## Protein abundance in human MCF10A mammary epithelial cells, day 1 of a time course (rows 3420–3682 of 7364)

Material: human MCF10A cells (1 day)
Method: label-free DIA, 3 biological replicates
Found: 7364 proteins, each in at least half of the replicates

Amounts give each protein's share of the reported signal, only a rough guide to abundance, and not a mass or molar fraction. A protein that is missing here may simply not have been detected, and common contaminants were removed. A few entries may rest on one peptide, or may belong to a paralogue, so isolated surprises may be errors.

3420. CNIH4	16 ppm
3421. PCCA	16 ppm
3422. VAMP7	16 ppm
3423. AGPAT5	16 ppm
3424. NUDT2	16 ppm
3425. NCBP2	16 ppm
3426. AMDHD2	16 ppm
3427. ELP2	16 ppm
3428. UBAC2	16 ppm
3429. ATP2C1	16 ppm
3430. GPD1L	16 ppm
3431. MINK1	16 ppm
3432. ARIH1	16 ppm
3433. LAMTOR2	16 ppm
3434. ANKZF1	16 ppm
3435. ORC4	16 ppm
3436. PHLDA2	16 ppm
3437. ITSN1	16 ppm
3438. CMC1	16 ppm
3439. AK6	16 ppm
3440. TRAPPC2L	16 ppm
3441. RHOB	16 ppm
3442. MDC1	16 ppm
3443. H1-10	16 ppm
3444. KIF1A	16 ppm
3445. GLRX5	16 ppm
3446. LANCL2	16 ppm
3447. DDX28	16 ppm
3448. LTV1	16 ppm
3449. NR3C1	16 ppm
3450. PHPT1	16 ppm
3451. FSIP2	15 ppm
3452. CHD3	15 ppm
3453. MRPS24	15 ppm
3454. SIKE1	15 ppm
3455. SDF2L1	15 ppm
3456. GSTZ1	15 ppm
3457. EPCAM	15 ppm
3458. ARL6IP4	15 ppm
3459. CCNT1	15 ppm
3460. ABLIM3	15 ppm
3461. RIOK1	15 ppm
3462. CWC15	15 ppm
3463. ZNG1A	15 ppm
3464. PEX5	15 ppm
3465. SRPK2	15 ppm
3466. MED12	15 ppm
3467. PPIL3	15 ppm
3468. CCNK	15 ppm
3469. MAIP1	15 ppm
3470. MAPK13	15 ppm
3471. SNTB2	15 ppm
3472. VIRMA	15 ppm
3473. MBD3	15 ppm
3474. RAF1	15 ppm
3475. MRPS21	15 ppm
3476. METTL16	15 ppm
3477. LPCAT2	15 ppm
3478. RPS6KA4	15 ppm
3479. ALG2	15 ppm
3480. CD9	15 ppm
3481. GSK3A	15 ppm
3482. SCAF8	15 ppm
3483. KIN	15 ppm
3484. CHD1	15 ppm
3485. DICER1	15 ppm
3486. TCIRG1	15 ppm
3487. EMC8	15 ppm
3488. CHMP3	15 ppm
3489. PLD3	15 ppm
3490. IL1A	15 ppm
3491. LZTFL1	15 ppm
3492. ZFP36L2	15 ppm
3493. URB2	15 ppm
3494. PTPN2	15 ppm
3495. RTN3	15 ppm
3496. NEK7	15 ppm
3497. SMARCB1	15 ppm
3498. DNAJC17	15 ppm
3499. SUGP1	15 ppm
3500. MAP2K4	15 ppm
3501. NUDT16	15 ppm
3502. RFT1	15 ppm
3503. DIP2A	15 ppm
3504. GTF3C2	15 ppm
3505. POLR2K	15 ppm
3506. PIGK	15 ppm
3507. ARFGEF3	15 ppm
3508. KIF1C	15 ppm
3509. ATRX	15 ppm
3510. PKLR	15 ppm
3511. DYNLT1	15 ppm
3512. ZNF326	15 ppm
3513. CPNE2	15 ppm
3514. MALT1	15 ppm
3515. WDR41	15 ppm
3516. DCP1A	15 ppm
3517. PPP4R2	15 ppm
3518. ARFGAP3	15 ppm
3519. HNRNPLL	15 ppm
3520. NAA20	15 ppm
3521. ILRUN	15 ppm
3522. CLCC1	15 ppm
3523. RNF181	15 ppm
3524. EXOSC5	15 ppm
3525. GPAA1	15 ppm
3526. PNISR	15 ppm
3527. ODR4	15 ppm
3528. MCAT	15 ppm
3529. STK25	15 ppm
3530. NXN	15 ppm
3531. INTS11	15 ppm
3532. NOTCH2	15 ppm
3533. STING1	15 ppm
3534. PCDH1	15 ppm
3535. OTULIN	15 ppm
3536. TMA16	15 ppm
3537. PDLIM2	15 ppm
3538. EXOC2	15 ppm
3539. UBE2A	15 ppm
3540. PVR	15 ppm
3541. AVL9	15 ppm
3542. TRAF2	15 ppm
3543. CFAP298	15 ppm
3544. DUS3L	15 ppm
3545. SRFBP1	15 ppm
3546. CHMP4A	15 ppm
3547. DDAH1	14 ppm
3548. HSP90AA2P	14 ppm
3549. VCPIP1	14 ppm
3550. TRAPPC8	14 ppm
3551. FGD4	14 ppm
3552. COQ8A	14 ppm
3553. CA2	14 ppm
3554. RRAGA	14 ppm
3555. MRPL27	14 ppm
3556. MYO5C	14 ppm
3557. MRPL34	14 ppm
3558. FKBP14	14 ppm
3559. MYCBP2	14 ppm
3560. ALG9	14 ppm
3561. IGF1R	14 ppm
3562. PHKA1	14 ppm
3563. PTPRE	14 ppm
3564. QSOX2	14 ppm
3565. MSRA	14 ppm
3566. NDUFS4	14 ppm
3567. RBM33	14 ppm
3568. CC2D1B	14 ppm
3569. MAPK9	14 ppm
3570. EHBP1	14 ppm
3571. DERPC	14 ppm
3572. SMAD2	14 ppm
3573. PATJ	14 ppm
3574. EHBP1L1	14 ppm
3575. STXBP5	14 ppm
3576. POLD2	14 ppm
3577. POLR2G	14 ppm
3578. C8orf33	14 ppm
3579. DCBLD1	14 ppm
3580. SELENOO	14 ppm
3581. RABEP1	14 ppm
3582. RRM2B	14 ppm
3583. COA7	14 ppm
3584. FAM20B	14 ppm
3585. SLC25A20	14 ppm
3586. SMYD3	14 ppm
3587. KIF4A	14 ppm
3588. ARMC9	14 ppm
3589. MRPS30	14 ppm
3590. RIPK1	14 ppm
3591. ORC2	14 ppm
3592. EIF4E2	14 ppm
3593. MRPL2	14 ppm
3594. MYBPC2	14 ppm
3595. CHRAC1	14 ppm
3596. LLGL2	14 ppm
3597. ABT1	14 ppm
3598. CHMP7	14 ppm
3599. MAPKAPK2	14 ppm
3600. OAS3	14 ppm
3601. HEATR5A	14 ppm
3602. PIEZO1	14 ppm
3603. ZNF668	14 ppm
3604. POLR2D	14 ppm
3605. CEP250	14 ppm
3606. STX16	14 ppm
3607. MNAT1	14 ppm
3608. EMC10	14 ppm
3609. SELENOF	14 ppm
3610. HAPLN1	14 ppm
3611. ZZEF1	14 ppm
3612. NAGLU	14 ppm
3613. XRCC3	14 ppm, seen in 2 of 3
3614. ADAM9	14 ppm
3615. OGFOD1	14 ppm
3616. MRFAP1	14 ppm
3617. TOR1B	14 ppm
3618. RDH13	14 ppm
3619. OXSM	14 ppm
3620. OSGEP	14 ppm
3621. CGN	14 ppm
3622. MICAL1	13 ppm
3623. CDC16	13 ppm
3624. FAM83B	13 ppm
3625. PHIP	13 ppm
3626. RIMOC1	13 ppm
3627. FASTKD1	13 ppm
3628. MOB4	13 ppm
3629. GNE	13 ppm
3630. APOO	13 ppm
3631. RXRA	13 ppm
3632. SNAPIN	13 ppm
3633. DCAF8	13 ppm
3634. INS-IGF2/INS	13 ppm
3635. SUZ12	13 ppm
3636. DNAJB12	13 ppm
3637. HLTF	13 ppm
3638. CWC27	13 ppm
3639. ESF1	13 ppm
3640. THADA	13 ppm
3641. ITPRID2	13 ppm
3642. PDP1	13 ppm
3643. VPS50	13 ppm
3644. DENND10	13 ppm
3645. CD47	13 ppm
3646. MAGT1	13 ppm
3647. STRIP1	13 ppm
3648. APIP	13 ppm
3649. EXOC1	13 ppm
3650. SUGP2	13 ppm
3651. CHMP5	13 ppm
3652. GALNT7	13 ppm
3653. SMN1	13 ppm
3654. COX20	13 ppm
3655. PSMG3	13 ppm
3656. UBR1	13 ppm
3657. COMMD4	13 ppm
3658. SMARCD1	13 ppm
3659. RRN3	13 ppm
3660. SLC35E1	13 ppm
3661. ANO10	13 ppm
3662. DBR1	13 ppm
3663. MBLAC2	13 ppm
3664. SH3BP1	13 ppm
3665. ITGB5	13 ppm
3666. ZNF706	13 ppm
3667. STAMBP	13 ppm
3668. POLR1F	13 ppm
3669. ARFGEF2	13 ppm
3670. WAPL	13 ppm
3671. CNOT2	13 ppm
3672. MST1R	13 ppm
3673. PRCP	13 ppm
3674. WIZ	13 ppm
3675. HSPG2	13 ppm
3676. RBMS2	13 ppm
3677. ERG28	13 ppm
3678. C4A	13 ppm
3679. CLK3	13 ppm
3680. RELCH	13 ppm
3681. SCOC	13 ppm
3682. MRM3	13 ppm